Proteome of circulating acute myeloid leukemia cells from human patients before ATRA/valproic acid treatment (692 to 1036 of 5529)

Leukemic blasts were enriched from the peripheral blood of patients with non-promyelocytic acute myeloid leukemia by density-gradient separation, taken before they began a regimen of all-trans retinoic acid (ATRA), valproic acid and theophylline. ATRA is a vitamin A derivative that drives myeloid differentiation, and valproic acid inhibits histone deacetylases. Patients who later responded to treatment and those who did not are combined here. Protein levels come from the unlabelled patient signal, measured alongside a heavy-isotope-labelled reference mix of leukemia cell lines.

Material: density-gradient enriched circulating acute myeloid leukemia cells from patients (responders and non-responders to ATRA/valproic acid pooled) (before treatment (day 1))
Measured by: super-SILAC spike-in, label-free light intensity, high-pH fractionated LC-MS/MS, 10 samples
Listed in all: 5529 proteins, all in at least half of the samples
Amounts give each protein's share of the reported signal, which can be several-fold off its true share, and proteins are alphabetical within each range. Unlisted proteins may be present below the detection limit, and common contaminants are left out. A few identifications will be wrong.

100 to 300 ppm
AARS1, Alanine--tRNA ligase, cytoplasmic
ACAA1, 3-ketoacyl-CoA thiolase, peroxisomal
ACSL1, Long-chain-fatty-acid--CoA ligase 1
ACTL6A, Actin-like protein 6A
ACTR1A, Alpha-centractin
ADD1, Alpha-adducin
ADGRE5, Adhesion G protein-coupled receptor E5
ADH5, Alcohol dehydrogenase class-3
AGPS, Alkyldihydroxyacetonephosphate synthase, peroxisomal
AHCY, Adenosylhomocysteinase
AK3, GTP:AMP phosphotransferase AK3, mitochondrial
AKR1A1, Aldo-keto reductase family 1 member A1
ALDH1B1, Aldehyde dehydrogenase X, mitochondrial
ALDH5A1, Succinate-semialdehyde dehydrogenase, mitochondrial
ALDH6A1, Methylmalonate-semialdehyde/malonate-semialdehyde dehydrogenase [acylating], mitochondrial
ALDH9A1, 4-trimethylaminobutyraldehyde dehydrogenase
ANK1, Ankyrin-1
ANP32E, Acidic leucine-rich nuclear phosphoprotein 32 family member E
AP1B1, AP-1 complex subunit beta-1
APOBR, Apolipoprotein B receptor
AQR, RNA helicase aquarius
ARCN1, Coatomer subunit delta
ARHGAP4, Rho GTPase-activating protein 4
ARHGAP45, Rho GTPase-activating protein 45
ARHGEF2, Rho guanine nucleotide exchange factor 2
ARPC3, Actin-related protein 2/3 complex subunit 3
ARRB1, Beta-arrestin-1
ASAH1, Acid ceramidase
ATAD3A, ATPase family AAA domain-containing protein 3A
ATP5MG, ATP synthase F(0) complex subunit g, mitochondrial
ATP8B4, Probable phospholipid-transporting ATPase IM
BAX, Apoptosis regulator BAX
BAZ1B, Tyrosine-protein kinase BAZ1B
BST1, ADP-ribosyl cyclase/cyclic ADP-ribose hydrolase 2
CACYBP, Calcyclin-binding protein
CAD, Multifunctional protein CAD
CBR1, Carbonyl reductase [NADPH] 1
CHCHD3, MICOS complex subunit MIC19
CHERP, Calcium homeostasis endoplasmic reticulum protein
CHTOP, Chromatin target of PRMT1 protein
CKAP4, Cytoskeleton-associated protein 4
CKAP5, Cytoskeleton-associated protein 5
CLC, Galectin-10
CNDP2, Cytosolic non-specific dipeptidase
CNN2, Calponin-2
CNOT1, CCR4-NOT transcription complex subunit 1
CNPY3, Protein canopy homolog 3
COPE, Coatomer subunit epsilon
COPG2, Coatomer subunit gamma-2
COPZ1, Coatomer subunit zeta-1
CORO7, Coronin-7
COTL1, Coactosin-like protein
COX5B, Cytochrome c oxidase subunit 5B, mitochondrial
COX6A1, Cytochrome c oxidase subunit 6A1, mitochondrial
COX6C, Cytochrome c oxidase subunit 6C
COX7A2, Cytochrome c oxidase subunit 7A2, mitochondrial
CPSF6, Cleavage and polyadenylation specificity factor subunit 6
CPT2, Carnitine O-palmitoyltransferase 2, mitochondrial
CREG1, Protein CREG1
CSNK2A1, Casein kinase II subunit alpha
CSNK2B, Casein kinase II subunit beta
CTNNBL1, Beta-catenin-like protein 1
CTSS, Cathepsin S
CTSZ, Cathepsin Z
CYB5B, Cytochrome b5 type B
CYCS, Cytochrome c
CYRIB, CYFIP-related Rac1 interactor B
DAD1, Dolichyl-diphosphooligosaccharide--protein glycosyltransferase subunit DAD1
DARS2, Aspartate--tRNA ligase, mitochondrial
DBNL, Drebrin-like protein
DCPS, m7GpppX diphosphatase
DCTN1, Dynactin subunit 1
DCTN2, Dynactin subunit 2
DCXR, L-xylulose reductase
DDX18, ATP-dependent RNA helicase DDX18
DDX23, Probable ATP-dependent RNA helicase DDX23
DDX42, ATP-dependent RNA helicase DDX42
DHRS7, Dehydrogenase/reductase SDR family member 7
DIAPH1, Protein diaphanous homolog 1
DNAJB11, DnaJ homolog subfamily B member 11
DNAJC13, DnaJ homolog subfamily C member 13
DNAJC9, DnaJ homolog subfamily C member 9
DNM1L, Dynamin-1-like protein
DOCK8, Dedicator of cytokinesis protein 8
DPF2, Zinc finger protein ubi-d4
DPP3, Dipeptidyl peptidase 3
DYNLL2, Dynein light chain 2, cytoplasmic
ECI1, Enoyl-CoA delta isomerase 1, mitochondrial
EHD1, EH domain-containing protein 1
EIF2S1, Eukaryotic translation initiation factor 2 subunit 1
EIF3F, Eukaryotic translation initiation factor 3 subunit F
EIF3G, Eukaryotic translation initiation factor 3 subunit G
EIF3H, Eukaryotic translation initiation factor 3 subunit H
EIF3I, Eukaryotic translation initiation factor 3 subunit I
EIF3M, Eukaryotic translation initiation factor 3 subunit M
EIF4E, Eukaryotic translation initiation factor 4E
EIF4H, Eukaryotic translation initiation factor 4H
ELMO1, Engulfment and cell motility protein 1
ERMP1, Endoplasmic reticulum metallopeptidase 1
FABP5, Fatty acid-binding protein 5
FAM98B, Protein FAM98B
FCN1, Ficolin-1
FEN1, Flap endonuclease 1
FKBP4, Peptidyl-prolyl cis-trans isomerase FKBP4
FLII, Protein flightless-1 homolog
FLOT2, Flotillin-2
FTH1, Ferritin heavy chain
G3BP1, Ras GTPase-activating protein-binding protein 1
GAA, Lysosomal alpha-glucosidase
GART, Trifunctional purine biosynthetic protein adenosine-3
GGH, Gamma-glutamyl hydrolase
GLB1, Beta-galactosidase
GLG1, Golgi apparatus protein 1
GLO1, Lactoylglutathione lyase
GLS, Glutaminase kidney isoform, mitochondrial
GLYR1, Cytokine-like nuclear factor N-PAC
GMPS, GMP synthase [glutamine-hydrolyzing]
GNS, N-acetylglucosamine-6-sulfatase
GSR, Glutathione reductase, mitochondrial
GSTO1, Glutathione S-transferase omega-1
H2AC21, Histone H2A type 2-B
HCLS1, Hematopoietic lineage cell-specific protein
HIBADH, 3-hydroxyisobutyrate dehydrogenase, mitochondrial
HINT1, Adenosine 5'-monophosphoramidase HINT1
HLA-DRA, HLA class II histocompatibility antigen, DR alpha chain
HMGN2, Non-histone chromosomal protein HMG-17
HNRNPH2, Heterogeneous nuclear ribonucleoprotein H2
HPRT1, Hypoxanthine-guanine phosphoribosyltransferase
HSPH1, Heat shock protein 105 kDa
HTATSF1, 17S U2 SnRNP complex component HTATSF1
HUWE1, E3 ubiquitin-protein ligase HUWE1
IARS1, Isoleucine--tRNA ligase, cytoplasmic
IDH1, Isocitrate dehydrogenase [NADP] cytoplasmic
IGF2R, Cation-independent mannose-6-phosphate receptor
IGHG1, Immunoglobulin gamma-1 heavy chain
INPP5D, Phosphatidylinositol 3,4,5-trisphosphate 5-phosphatase 1
IQGAP2, Ras GTPase-activating-like protein IQGAP2
ISOC2, Isochorismatase domain-containing protein 2
ITGAL, Integrin alpha-L
ITGB1, Integrin beta-1
ITPR1, Inositol 1,4,5-trisphosphate-gated calcium channel ITPR1
IVD, Isovaleryl-CoA dehydrogenase, mitochondrial
KCNAB2, Voltage-gated potassium channel subunit beta-2
KDM1A, Lysine-specific histone demethylase 1A
KPNA4, Importin subunit alpha-3
KTN1, Kinectin
LAMTOR1, Ragulator complex protein LAMTOR1
LARS1, Leucine--tRNA ligase, cytoplasmic
LETM1, Mitochondrial proton/calcium exchanger protein
LNPEP, Leucyl-cystinyl aminopeptidase
LPCAT2, Lysophosphatidylcholine acyltransferase 2
LRRFIP1, Leucine-rich repeat flightless-interacting protein 1
LSM3, U6 snRNA-associated Sm-like protein LSm3
MACF1, Microtubule-actin cross-linking factor 1, isoforms 1/2/3/4/5
MAP2K1, Dual specificity mitogen-activated protein kinase kinase 1
MAPRE1, Microtubule-associated protein RP/EB family member 1
MCCC2, Methylcrotonoyl-CoA carboxylase beta chain, mitochondrial
MT-CO1, Cytochrome c oxidase subunit 1
MTPN, Myotrophin
MTREX, Exosome RNA helicase MTR4
MVP, Major vault protein
MYBBP1A, Myb-binding protein 1A
MYH14, Myosin-14
NACA, Nascent polypeptide-associated complex subunit alpha
NAGA, Alpha-N-acetylgalactosaminidase
NAP1L1, Nucleosome assembly protein 1-like 1
NAPRT, Nicotinate phosphoribosyltransferase
NARS1, Asparagine--tRNA ligase, cytoplasmic
NASP, Nuclear autoantigenic sperm protein
NCBP1, Nuclear cap-binding protein subunit 1
NDUFA10, NADH dehydrogenase [ubiquinone] 1 alpha subcomplex subunit 10, mitochondrial
NDUFA13, NADH dehydrogenase [ubiquinone] 1 alpha subcomplex subunit 13
NDUFA4, Cytochrome c oxidase subunit NDUFA4
NDUFS2, NADH dehydrogenase [ubiquinone] iron-sulfur protein 2, mitochondrial
NDUFS3, NADH dehydrogenase [ubiquinone] iron-sulfur protein 3, mitochondrial
NHERF1, Na(+)/H(+) exchange regulatory cofactor NHE-RF1
NHP2, H/ACA ribonucleoprotein complex subunit 2
NIPSNAP1, Protein NipSnap homolog 1
NOLC1, Nucleolar and coiled-body phosphoprotein 1
NOMO2/NOMO3, BOS complex subunit NOMO2
NPEPPS, Puromycin-sensitive aminopeptidase
NSUN2, RNA cytosine C(5)-methyltransferase NSUN2
NUCB2, Nucleobindin-2
NUP107, Nuclear pore complex protein Nup107
NUP133, Nuclear pore complex protein Nup133
NUP155, Nuclear pore complex protein Nup155
NUP160, Nuclear pore complex protein Nup160
NUP205, Nuclear pore complex protein Nup205
NUP98, Nuclear pore complex protein Nup98-Nup96
OXCT1, Succinyl-CoA:3-ketoacid coenzyme A transferase 1, mitochondrial
PADI4, Protein-arginine deiminase type-4
PAK2, Serine/threonine-protein kinase PAK 2
PCMT1, Protein-L-isoaspartate(D-aspartate) O-methyltransferase
PDCD11, Protein RRP5 homolog
PECAM1, Platelet endothelial cell adhesion molecule
PELP1, Proline-, glutamic acid- and leucine-rich protein 1
PGLS, 6-phosphogluconolactonase
PHYKPL, 5-phosphohydroxy-L-lysine phospho-lyase
PLEK, Pleckstrin
PNN, Pinin
POLR2B, DNA-directed RNA polymerase II subunit RPB2
PPA1, Inorganic pyrophosphatase
PPP2CA, Serine/threonine-protein phosphatase 2A catalytic subunit alpha isoform
PRCP, Lysosomal Pro-X carboxypeptidase
PRDX4, Peroxiredoxin-4
PRKCD, Protein kinase C delta type
PRMT1, Protein arginine N-methyltransferase 1
PRPF31, U4/U6 small nuclear ribonucleoprotein Prp31
PRPF40A, Pre-mRNA-processing factor 40 homolog A
PRSS57, Serine protease 57
PSMA3, Proteasome subunit alpha type-3
PSMA5, Proteasome subunit alpha type-5
PSMA6, Proteasome subunit alpha type-6
PSMB1, Proteasome subunit beta type-1
PSMB2, Proteasome subunit beta type-2
PSMB8, Proteasome subunit beta type-8
PSMC2, 26S proteasome regulatory subunit 7
PSMC3, 26S proteasome regulatory subunit 6A
PSMC4, 26S proteasome regulatory subunit 6B
PSMC5, 26S proteasome regulatory subunit 8
PSMC6, 26S proteasome regulatory subunit 10B
PSMD1, 26S proteasome non-ATPase regulatory subunit 1
PSMD11, 26S proteasome non-ATPase regulatory subunit 11
PSMD3, 26S proteasome non-ATPase regulatory subunit 3
PTGES3, Prostaglandin E synthase 3
PYCARD, Apoptosis-associated speck-like protein containing a CARD
QARS1, Glutamine--tRNA ligase
RAB10, Ras-related protein Rab-10
RAB1B, Ras-related protein Rab-1B
RAB32, Ras-related protein Rab-32
RAB3D, Ras-related protein Rab-3D
RAB5C, Ras-related protein Rab-5C
RAB6A, Ras-related protein Rab-6A
RAD21, Double-strand-break repair protein rad21 homolog
RANBP1, Ran-specific GTPase-activating protein
RARS1, Arginine--tRNA ligase, cytoplasmic
RAVER1, Ribonucleoprotein PTB-binding 1
RBM8A, RNA-binding protein 8A
RECQL, ATP-dependent DNA helicase Q1
RNASET2, Ribonuclease T2
RNF213, E3 ubiquitin-protein ligase RNF213
RNPEP, Aminopeptidase B
RPA1, Replication protein A 70 kDa DNA-binding subunit
RPL19, Large ribosomal subunit protein eL19
RPL28, Large ribosomal subunit protein eL28
RPL31, Large ribosomal subunit protein eL31
RPL34, Large ribosomal subunit protein eL34
RPL35, Large ribosomal subunit protein uL29
RPL35A, Large ribosomal subunit protein eL33
RPL36, Large ribosomal subunit protein eL36
RPS21, Small ribosomal subunit protein eS21
RPS23, Small ribosomal subunit protein uS12
RPS24, Small ribosomal subunit protein eS24
RRBP1, Ribosome-binding protein 1
RTN3, Reticulon-3
S100A6, Protein S100-A6
SACM1L, Phosphatidylinositol-3-phosphatase SAC1
SAE1, SUMO-activating enzyme subunit 1
SAP18, Histone deacetylase complex subunit SAP18
SART3, Spliceosome associated factor 3, U4/U6 recycling protein
SCP2, Sterol carrier protein 2
SDHB, Succinate dehydrogenase [ubiquinone] iron-sulfur subunit, mitochondrial
SEC13, Protein SEC13 homolog
SEC61A1, Protein transport protein Sec61 subunit alpha isoform 1
SEPTIN2, Septin-2
SEPTIN6, Septin-6
SEPTIN9, Septin-9
SERPINA3, Alpha-1-antichymotrypsin
SERPINB6, Serpin B6
SFXN3, Sideroflexin-3
SLC25A1, Tricarboxylate transport protein, mitochondrial
SLC25A11, Mitochondrial 2-oxoglutarate/malate carrier protein
SLC25A20, Mitochondrial carnitine/acylcarnitine carrier protein
SMARCB1, SWI/SNF-related matrix-associated actin-dependent regulator of chromatin subfamily B member 1
SMARCC1, SWI/SNF complex subunit SMARCC1
SMARCD2, SWI/SNF-related matrix-associated actin-dependent regulator of chromatin subfamily D member 2
SMARCE1, SWI/SNF-related matrix-associated actin-dependent regulator of chromatin subfamily E member 1
SMU1, WD40 repeat-containing protein SMU1
SNRNP40, U5 small nuclear ribonucleoprotein 40 kDa protein
SNRPA, U1 small nuclear ribonucleoprotein A
SNRPF, Small nuclear ribonucleoprotein F
SNRPG/SNRPGP15, Small nuclear ribonucleoprotein G
SNU13, NHP2-like protein 1
SNW1, SNW domain-containing protein 1
SON, Protein SON
SP100, Nuclear autoantigen Sp-100
SP140L, Nuclear body protein SP140-like protein
SPTA1, Spectrin alpha chain, erythrocytic 1
SPTB, Spectrin beta chain, erythrocytic
SRI, Sorcin
SRP68, Signal recognition particle subunit SRP68
SRP72, Signal recognition particle subunit SRP72
SRP9, Signal recognition particle 9 kDa protein
SRRM2, Serine/arginine repetitive matrix protein 2
SRSF10, Serine/arginine-rich splicing factor 10
SSR1, Translocon-associated protein subunit alpha
SSR4, Translocon-associated protein subunit delta
STAM2, Signal transducing adapter molecule 2
STAT3, Signal transducer and activator of transcription 3
STT3B, Dolichyl-diphosphooligosaccharide--protein glycosyltransferase subunit STT3B
SUB1, Activated RNA polymerase II transcriptional coactivator p15
SUCLA2, Succinate--CoA ligase [ADP-forming] subunit beta, mitochondrial
SUCLG2, Succinate--CoA ligase [GDP-forming] subunit beta, mitochondrial
SUMO2, Small ubiquitin-related modifier 2
SUPT6H, Transcription elongation factor SPT6
SYMPK, Symplekin
TAF15, TATA-binding protein-associated factor 2N
TBL1XR1, F-box-like/WD repeat-containing protein TBL1XR1
TBXAS1, Thromboxane-A synthase
TCEA1, Transcription elongation factor A protein 1
TCERG1, Transcription elongation regulator 1
TFAM, Transcription factor A, mitochondrial
TFRC, Transferrin receptor protein 1
THOC2, THO complex subunit 2
THOC6, THO complex subunit 6
TM9SF2, Transmembrane 9 superfamily member 2
TMED2, Transmembrane emp24 domain-containing protein 2
TMT1A, Thiol S-methyltransferase TMT1A
TMX1, Thioredoxin-related transmembrane protein 1
TNPO1, Transportin-1
TOMM22, Mitochondrial import receptor subunit TOM22 homolog
TPT1, Translationally-controlled tumor protein
TSN, Translin
TST, Thiosulfate sulfurtransferase
TUBA4A, Tubulin alpha-4A chain
TUBB8, Tubulin beta-8 chain
TWF2, Twinfilin-2
TXNRD1, Thioredoxin reductase 1, cytoplasmic
UBA2, SUMO-activating enzyme subunit 2
UBE2N, Ubiquitin-conjugating enzyme E2 N
UBR4, E3 ubiquitin-protein ligase UBR4
UBTF, Nucleolar transcription factor 1
UGP2, UTP--glucose-1-phosphate uridylyltransferase
UPF1, Regulator of nonsense transcripts 1
USP39, Ubiquitin carboxyl-terminal hydrolase 39
USP5, Ubiquitin carboxyl-terminal hydrolase 5
USP9X, Ubiquitin carboxyl-terminal hydrolase 9X
VAPA, Vesicle-associated membrane protein-associated protein A
VASP, Vasodilator-stimulated phosphoprotein
VPS11, Vacuolar protein sorting-associated protein 11 homolog
VRK1, Serine/threonine-protein kinase VRK1
WARS1, Tryptophan--tRNA ligase, cytoplasmic
YBX1, Y-box-binding protein 1
YWHAQ, 14-3-3 protein theta
ZYX, Zyxin